Title: Mus musculus Hrg Histidine-rich glycoprotein

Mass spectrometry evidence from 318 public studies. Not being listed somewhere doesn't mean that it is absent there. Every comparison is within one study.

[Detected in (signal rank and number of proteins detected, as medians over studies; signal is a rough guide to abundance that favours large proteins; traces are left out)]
ascites; rank 34 of 1500 (2 studies, 29 to 38)
synovial fluid; rank 73 of 2000 (1 study)
bronchoalveolar lavage fluid; rank 51 of 690 (4 studies, 38 to 200)
afferent mesenteric lymph; rank 37 of 330 (1 study)
blood plasma; rank 43 of 440 (19 studies, middle half 36 to 52)
efferent mesenteric lymph; rank 40 of 350 (1 study)
blood serum; rank 49 of 350 (7 studies, 33 to 70)
peritoneal fluid; rank 40 of 160 (1 study)
blood plasma (Mus musculus with Candida albicans); rank 73 of 450 (1 study)
urinary catheter (Mus musculus with Enterococcus faecalis); rank 40 of 140 (1 study)
cecal submucosal edema; rank 160 of 2100 (1 study)
cerebrospinal fluid; rank 140 of 1100 (7 studies, 35 to 400)
subcutaneous white adipose tissue; rank 460 of 6100 (3 studies, 230 to 510)
visceral adipose tissue; rank 560 of 6300 (2 studies, 300 to 820)
epididymal white adipose tissue; rank 540 of 5500 (4 studies, 370 to 750)
subcutaneous adipose tissue; rank 600 of 6200 (2 studies, 400 to 810)
oral lavage; rank 110 of 200 (1 study)
sciatic nerve; rank 630 of 6400 (5 studies, 480 to 2200)
gonadal adipose tissue; rank 680 of 6400 (1 study)
urine; rank 230 of 610 (3 studies, 180 to 250)
feces (microbial community with Mus musculus); rank 270 of 750 (1 study)
adipose tissue; rank 810 of 6500 (1 study)
neuroblastoma tumor; rank 930 of 8200 (2 studies, 780 to 1100)
amniotic fluid; rank 250 of 530 (1 study)
left atrium; rank 790 of 5300 (2 studies, 770 to 800)
saliva; rank 570 of 2700 (1 study)
right atrium; rank 840 of 5500 (2 studies, 780 to 890)
aorta; rank 700 of 3600 (5 studies, 410 to 1400)
gonadal white adipose tissue; rank 450 of 1000 (1 study)
abscess interface (Mus musculus with Staphylococcus aureus); rank 660 of 2200 (1 study)
periodontal ligament; rank 330 of 500 (1 study)
left ventricle; rank 1000 of 4700 (6 studies, 520 to 1300)
ovary; rank 1300 of 6900 (2 studies)
heart infarct border zone; rank 860 of 2900 (1 study)
lung; rank 1200 of 5400 (18 studies, middle half 880 to 1600)
liver; rank 1100 of 4800 (89 studies, middle half 930 to 1300)
kidney abscess (Mus musculus with Staphylococcus aureus); rank 750 of 2100 (1 study)
thoracic aorta; rank 1500 of 7900 (1 study)
skin; rank 870 of 2600 (4 studies, 360 to 3300)
right ventricle; rank 1200 of 4800 (4 studies, 490 to 1400)
paw skin; rank 1400 of 6900 (2 studies, 1300 to 1600)
brown adipose tissue; rank 1100 of 4300 (11 studies, middle half 1000 to 1300)
heart; rank 1100 of 3700 (31 studies, middle half 660 to 1300)
tendon; rank 960 of 3000 (2 studies, 930 to 990)
rectus femoris muscle; rank 940 of 2700 (1 study)
kidney cortex; rank 850 of 1800 (1 study)
intestinal crypts; rank 1300 of 4100 (1 study)
gastrocnemius muscle; rank 1300 of 3800 (4 studies, 1100 to 2200)
muscle; rank 1300 of 3500 (1 study)
soleus muscle; rank 1500 of 4500 (6 studies, 540 to 2000)
heart left ventricle; rank 1500 of 4200 (3 studies, 1100 to 1500)
kidney (Mus musculus with Mouse kidney parvovirus); rank 1000 of 2100 (1 study)
bone marrow; rank 2100 of 7600 (2 studies, 1300 to 2900)
skeletal muscle; rank 1500 of 3600 (13 studies, middle half 1200 to 1800)
testis; rank 1900 of 5900 (7 studies, 320 to 3100)
dorsal root ganglion; rank 2400 of 8800 (2 studies, 1900 to 2900)
kidney; rank 2000 of 5700 (19 studies, middle half 1400 to 2600)
quadriceps muscle; rank 1700 of 4200 (2 studies, 1400 to 2100)
stomach; rank 2400 of 7700 (3 studies, 2100 to 3700)
blood myeloid cells; rank 2200 of 6000 (1 study)
diaphragm; rank 2200 of 6100 (1 study)
forepaw; rank 1200 of 1800 (1 study)
hepatocytes; rank 2100 of 5300 (4 studies, 1400 to 4000)
jejunum; rank 2700 of 7600 (2 studies, 1800 to 3500)
colon; rank 2400 of 6100 (6 studies, 1500 to 3500)
pancreas; rank 2600 of 7400 (2 studies, 2600 to 2700)
intestine; rank 2700 of 7600 (3 studies, 2400 to 3800)
gonadal white adipocytes; rank 2700 of 7600 (1 study)
sublingual gland; rank 2000 of 3900 (1 study)
spleen; rank 2800 of 7800 (8 studies, middle half 2100 to 3100)
submandibular gland; rank 2100 of 3900 (1 study)
lung tumor; rank 2400 of 5000 (2 studies, 1100 to 3700)
muscle-tendon junction; rank 2000 of 3400 (1 study)
mammary xenograft tumor (Homo sapiens with Mus musculus); rank 3100 of 8100 (1 study)
cardiomyocytes; rank 2600 of 5500 (1 study)
peritoneal exudate cells; rank 2500 of 4700 (1 study)
thymus; rank 3200 of 7900 (2 studies, 3000 to 3500)
colon (Mus musculus with Citrobacter rodentium); rank 2600 of 4700 (1 study)
tibialis anterior muscle; rank 2100 of 3000 (1 study)
large intestine; rank 3300 of 7300 (1 study)
spinal cord; rank 3000 of 5400 (2 studies, 2000 to 4000)
primary hepatocytes; rank 2900 of 4900 (2 studies, 2800 to 3000)
proximal colon; rank 3300 of 5900 (1 study)
small intestine; rank 3400 of 6000 (2 studies, 3100 to 3700)
peritoneal mast cells; rank 3100 of 4700 (1 study)
kidney glomerulus; rank 4300 of 8800 (1 study)
ileum; rank 3600 of 6100 (1 study)
distal colon; rank 3700 of 6000 (1 study)
hypothalamus; rank 3900 of 6300 (3 studies, 3100 to 4100)
bloodstream-form parasites (Trypanosoma brucei brucei with Mus musculus); rank 3600 of 5300 (1 study)
brain; rank 4300 of 7400 (7 studies, 3200 to 5100)
glomerulus; rank 4000 of 6200 (4 studies, 880 to 5600)
hippocampal graft (Homo sapiens with Mus musculus); rank 4800 of 7600 (1 study)
intestinal epithelial cells; rank 5100 of 7300 (1 study)
thalamus; rank 5600 of 8800 (1 study)
hippocampus; rank 5200 of 7600 (2 studies, 4700 to 5700)

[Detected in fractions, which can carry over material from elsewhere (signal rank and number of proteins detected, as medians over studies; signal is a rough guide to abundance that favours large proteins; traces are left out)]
blood serum, depleted of abundant proteins; rank 18 of 760 (4 studies, 11 to 34)
blood serum, glycoprotein enrichment; rank 52 of 600 (1 study)
blood plasma, extracellular vesicles; rank 86 of 1500 (3 studies, 2 to 110)
blood serum, HDL; rank 72 of 610 (1 study)
blood plasma, depleted of abundant proteins; rank 39 of 180 (1 study)
primary hepatocytes, culture medium; rank 190 of 2900 (1 study)
blood serum, VLDL; rank 190 of 960 (1 study)
Engelbreth-Holm-Swarm sarcoma, extracellular matrix; rank 300 of 1600 (1 study)
liver, extracellular matrix; rank 490 of 2800 (1 study)
liver, post-nuclear supernatant; rank 710 of 3800 (1 study)
heart left ventricle, soluble fraction; rank 860 of 3800 (1 study)
liver, cytoplasm; rank 1200 of 6600 (1 study)
lung, nuclear extract; rank 1600 of 7400 (1 study)
gastrocnemius muscle, soluble fraction; rank 1300 of 4300 (1 study)
kidney, nuclear extract; rank 1700 of 7200 (1 study)

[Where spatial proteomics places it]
nucleus (UniProt gives secreted); liver

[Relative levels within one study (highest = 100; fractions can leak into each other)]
liver 100, kidney 55, brain 16
tendon 100, skeletal muscle 73, muscle-tendon junction 27
liver 100, kidney 64, brain 21
subcutaneous white adipose tissue 100, liver 85, gonadal adipose tissue 60, heart 56, down to brain 6
sciatic nerve 100, paw skin 37, dorsal root ganglion 23, dorsal spinal cord 3

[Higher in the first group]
day 17 vs day 15 [amniotic fluid of mouse fetuses]: 11× (n=3)
high-fat diet vs normal chow diet [aorta arch of adult male Ldlr-/- mice]: 2.2× (n=5)
high-fat diet vs regular chow diet, 3 months [aorta of Ldlr-deficient mice]: 1.7× (n=4)
high-fat diet vs regular chow diet, 6 months [aorta of Ldlr-deficient mice]: 2× (n=4)
high-fat diet vs chow diet, both without exercise [blood plasma of male C57BL/6J mice]: 1.6× (n=11)
cold (5 °C) vs thermoneutral (30 °C), 3 weeks [small-protein-enriched blood plasma of male C57BL/6J mice]: 1.7× (n=8)
malaria-associated ARDS at 9 days post-infection vs uninfected control [serum of adult male DBA/2 mice]: 2.1× (n=4)
malaria-associated ARDS at 7 days post-infection vs uninfected control [DTT/ACN-treated serum of adult male DBA/2 mice]: 3.1× (n=4)
malaria-associated ARDS at 9 days post-infection vs uninfected control [DTT/ACN-treated serum of adult male DBA/2 mice]: 3.3× (n=4)
malaria-associated ARDS at 7 days post-infection vs uninfected control [TCA/acetone-precipitated serum of adult male DBA/2 mice]: 2× (n=4)
malaria-associated ARDS at 9 days post-infection vs uninfected control [TCA/acetone-precipitated serum of adult male DBA/2 mice]: 2.2× (n=4)
H. pylori gavage (4 weeks) vs water gavage [serum of mice]: 1.6× (n=6)
adenine-induced chronic kidney disease vs control diet, both vehicle-treated [tibial bone marrow of adult male C57BL/6JCrl mice]: 2.4× (n=5)
DSS colitis day 10 vs healthy [decellularized extracellular matrix of colon from mice]: 5.8× (n=5)
C. rodentium-attached vs non-attached cells, wild-type infection at 6 dpi [EpCAM+ colonic epithelial cells sorted from distal colon of C57BL/6 mice]: 1.8× (n=3)
C. rodentium-attached vs non-attached cells, CRM12 infection at 6 dpi [EpCAM+ colonic epithelial cells sorted from distal colon of C57BL/6 mice]: 1.6× (n=3)
adenine-induced chronic kidney disease vs control diet, both vehicle-treated [tibial cortical bone of adult male C57BL/6JCrl mice with bone marrow removed]: 1.7× (n=5)
treated vs untreated [distal colon of mice]: 2.8× (n=8)
COX10 knockout vs wild type [gastrocnemius muscle of adult male mice]: 1.7× (n=3)
aged (24 months) vs young (2 months) [decellularized extracellular matrix of heart tissue from mice]: 1.6× (n=3)
unilateral ureteral obstruction vs sham operation [kidney of adult mice]: 1.7× (n=5)
ischemia-reperfusion injury vs sham, both on control diet [kidney of male mice]: 1.8× (n=3)
DEN-induced tumor vs saline-treated liver [mitochondria isolated from liver of adult C3H/HeJ mice]: 2.6× (n=8)
DEN-induced tumor vs nontumor tissue of DEN-treated mice [mitochondria isolated from liver of adult C3H/HeJ mice]: 2.2× (n=9)
SEKI melanoma xenograft cachexia vs tumour-free controls, females [liver of BALB/c nude mice]: 2× (n=2)
SEKI melanoma xenograft cachexia vs tumour-free controls, males [liver of BALB/c nude mice]: 1.9× (n=2)
NPLC0393 vs no NPLC0393, both with CCl4 [liver of male C57BL/6 mice]: 1.4× (n=3)
advanced NASH (fibrotic) vs normal [liver of mice]: 1.8× (n=8)
Suox knockout vs wild type [liver of mice]: 2.1× (n=5)
H5N1 NS1 mutant (7 d) vs mock [lungs of 22-week-old C57BL/6J mice]: 7.5× (n=3)
bleomycin-induced fibrosis at day 28 vs healthy day 0 [lung tissue of mice]: 2.3× (n=4)
bleomycin vs saline, in Vcan heterozygous mice [lung tissue of mice]: 11× (n=3)
bleomycin (21 days) vs PBS, in wild type [lung of adult C57BL/6J mice]: 2.5× (n=3)
cerulein-induced acute pancreatitis vs sham [pancreas of mice]: 3× (n=6)
treated vs untreated [proximal colon of mice]: 2.8× (n=8)
Pkp2 conditional knockout vs control [right ventricle of mice]: 1.5× (n=5)
old (20 months) vs young (3 months) [right ventricle of male C57BL/6J mice]: 1.6× (n=5)
old vs young [back skin of mice]: 1.6× (n=4)
skin incision vs sham [skin of mice]: 3.9× (n=3)
imiquimod with vehicle gel vs vehicle gel only [back skin of adult mice]: 1.6× (n=6)
smooth muscle-specific LRP1 knockout vs wild type [superior mesenteric artery of 14-week-old mice]: 2.6× (n=4)
corneal abrasion (18 h) vs basal, in Pax6+/+ mice [tears of adult female mice]: quantified only in Female WT abraded (n=5)
NHWD870 (4 mg/kg, 3 weeks) vs untreated [testis of six-week-old male C57 mice]: 1.8× (n=3)
proximal tubule megalin deletion vs Cre-negative control, before cardiac arrest and CPR [24 h urine collections from adult LRP2(fl/fl);apoE-Cre mice]: 3.2× (n=2)

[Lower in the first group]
5 days after Trypanosoma brucei brucei infection vs before infection, in haptoglobin-knockout mice [blood plasma of haptoglobin-knockout mice]: 1.7× (n=4)
JQ1 vs no inhibitor, both with poly I:C [extracellular vesicles from bronchoalveolar lavage fluid of C57BL/6J mice]: 4.3× (n=6)
ZL0454 vs no inhibitor, both with poly I:C [extracellular vesicles from bronchoalveolar lavage fluid of C57BL/6J mice]: 6.9× (n=6)
8 weeks high-fat diet vs 8 weeks regular chow [epididymal visceral white adipose tissue of mice]: 1.6× (n=5)
4 weeks high-fat diet then 4 weeks chow vs 8 weeks regular chow [epididymal visceral white adipose tissue of mice]: 1.9× (n=5)
CCl4 vs olive oil control [liver of male C57BL/6 mice]: 1.4× (n=3)
IMT vs vehicle, both on a chow diet [ultrapure mitochondria isolated from liver of adult male C57BL/6N mice on a chow diet]: 1.5× (n=3)
liver-specific Lonp1 knockout vs wild type [liver of mice]: 3.4× (n=3)
partial hepatectomy vs control [liver of mice]: 2.3× (n=7)
Adh5 knockout vs wild type, both bleomycin-treated [lung of adult C57BL/6J mice]: 1.8× (n=3)
24 h 2D culture of primary hepatocytes vs whole liver [primary hepatocytes isolated from liver of adult male C57BL/6NTac mice and 2D-cultured vs liver of adult male C57BL/6NTac mice]: 5× (n=8)

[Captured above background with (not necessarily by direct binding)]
B2 SINE 5' fragment RNA pull-down vs biotin-only pull-down [sciatic nerve axoplasm of mice, pulled down with biotinylated RNA]: 2.7× (n=3)

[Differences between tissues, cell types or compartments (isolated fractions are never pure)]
dorsal spinal cord vs dorsal root ganglia [Mus musculus]: 6.5× lower (n=6)
kidney vs brain [Mus musculus]: 3.4× higher (n=2)
kidney vs brain [Mus musculus]: 3× higher (n=2)
kidney vs liver, ZT4 [Mus musculus nuclear extract]: 1.6× higher (n=3)
kidney vs liver, ZT7 [Mus musculus nuclear extract]: 1.9× lower (n=3)
lobule layer 8 vs lobule layer 1 [hepatocytes sorted by CD73 and E-cadherin from mouse liver]: 1.6× lower (n=5)
liver vs brain [Mus musculus]: 6.2× higher (n=2)
liver vs brain [Mus musculus]: 4.7× higher (n=2)
right atrium vs right ventricle [heart tissue of mice]: 2.1× higher (n=3)
tendon vs muscle-tendon junction [soleus muscle of mice, dissected into parts]: 3.3× higher (n=4)